## ALDOA – Fructose-bisphosphate aldolase, Sus scrofa [A0A286ZYX8]

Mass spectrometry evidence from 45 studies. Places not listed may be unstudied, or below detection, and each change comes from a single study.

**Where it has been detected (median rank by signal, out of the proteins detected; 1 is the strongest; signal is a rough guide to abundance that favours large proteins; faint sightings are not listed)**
* fermented sausage (Sus scrofa with Lactococcus lactis) [rank 5 of 1900 (1 study)]
* skeletal muscle [rank 11 of 1900 (2 studies, 8 to 14)]
* pancreatic ductal organoids [rank 24 of 8300 (1 study)]
* skeletal muscle [rank 10 of 780 (1 study)]
* vocal fold [rank 17 of 1600 (1 study)]
* ileum [rank 31 of 3300 (1 study)]
* pituitary gland [rank 45 of 6400 (1 study)]
* longissimus dorsi muscle [rank 45 of 5100 (1 study)]
* heart left ventricle [rank 32 of 2400 (2 studies, 25 to 40)]
* airway leukocytes [rank 34 of 2400 (1 study)]
* stomach pylorus [rank 40 of 3000 (1 study)]
* jejunum [rank 50 of 3500 (1 study)]
* distal colon [rank 51 of 3200 (1 study)]
* duodenum [rank 54 of 3500 (1 study)]
* heart [rank 39 of 1400 (1 study)]
* stomach fundus [rank 52 of 2400 (1 study)]
* cecum [rank 65 of 3500 (1 study)]
* lung [rank 82 of 4200 (2 studies, 59 to 100)]
* breast [rank 60 of 2200 (1 study)]
* jejunum (Sus scrofa domesticus with Porcine epidemic diarrhea virus) [rank 51 of 1300 (1 study)]
* lung lower lobe [rank 87 of 3200 (1 study)]
* jejunum [rank 57 of 1300 (1 study)]
* oocytes [rank 72 of 1700 (1 study)]
* lung upper lobe [rank 95 of 2900 (1 study)]
* IPEC-J2 cells [rank 84 of 2000 (1 study)]
* pancreas [rank 150 of 6500 (2 studies, 130 to 170)]
* lung [rank 110 of 2800 (2 studies, 98 to 110)]
* proximal colon [rank 120 of 3500 (1 study)]
* endometrium [rank 150 of 5100 (1 study)]
* IPEC-J2 cells (Sus scrofa with Salmonella enterica) [rank 98 of 2100 (1 study)]
* heart [rank 100 of 2400 (1 study)]
* anterior pituitary cells [rank 200 of 6400 (1 study)]
* granulosa cells [rank 170 of 3100 (1 study)]
* sperm [rank 140 of 1700 (1 study)]
* liver [rank 240 of 3700 (2 studies, 160 to 320)]
* kidney [rank 230 of 3300 (1 study)]
* blood plasma [rank 140 of 1000 (1 study)]
* sperm [rank 180 of 1500 (2 studies, 120 to 240)]
* small intestine submucosa [rank 190 of 1300 (1 study)]
* caudate nucleus [rank 440 of 5100 (1 study)]
* artery [rank 300 of 2100 (1 study)]
* articular cartilage [rank 160 of 520 (1 study)]
* cerebral cortex [rank 480 of 4600 (1 study)]
* glomerulus [rank 280 of 1400 (1 study)]

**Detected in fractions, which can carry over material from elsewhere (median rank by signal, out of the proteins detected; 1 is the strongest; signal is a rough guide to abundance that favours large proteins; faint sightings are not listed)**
* stomach, extracellular matrix [rank 16 of 560 (1 study)]
* gastric parietal cells, tubulovesicles [rank 36 of 2400 (1 study)]
* gastric parietal cells, stimulation-associated vesicles [rank 38 of 2400 (1 study)]
* seminal plasma, extracellular vesicles [rank 50 of 1500 (4 studies, 29 to 170)]
* stomach, decellularized extracellular matrix [rank 41 of 310 (1 study)]
* small intestine, decellularized extracellular matrix [rank 100 of 730 (1 study)]
* blood plasma, depleted of abundant proteins [rank 160 of 1100 (1 study)]
* kidney, cytosol [rank 220 of 1600 (1 study)]
* liver, microsomes [rank 230 of 1800 (1 study)]
* artery, decellularized extracellular matrix [rank 320 of 2400 (1 study)]
* small intestine, extracellular matrix [rank 210 of 700 (1 study)]
* liver, cytosol [rank 300 of 1300 (1 study)]

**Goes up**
* 6 months vs 0 months old, large-body Lijiang pigs — longissimus dorsi muscle of large-body Lijiang pigs — 15× (n=3)
* 6 months vs 0 months old, small-body Lijiang pigs — longissimus dorsi muscle of small-body Lijiang pigs — 10× (n=3)
* storage at -2 C for 25 days vs fresh — exudate from pork longissimus lumborum muscle, peptides below 10 kDa — 59× (n=3)
* storage at 4 C for 15 days vs fresh — exudate from pork longissimus lumborum muscle, peptides below 10 kDa — 110× (n=3)
* adult pig vs piglet source tissue — decellularized stomach extracellular matrix from pigs — 2.9× (n=3)

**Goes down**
* Duchenne muscular dystrophy model (DMD exon 52 deletion) vs wild type — skeletal muscle (tibialis cranialis) of 3.5-month-old pigs — 2.2× (n=3)
* decellularized vs native tissue — decellularized extracellular matrix from pig vocal fold vs native vocal fold tissue of pig — 6.6× (n=6)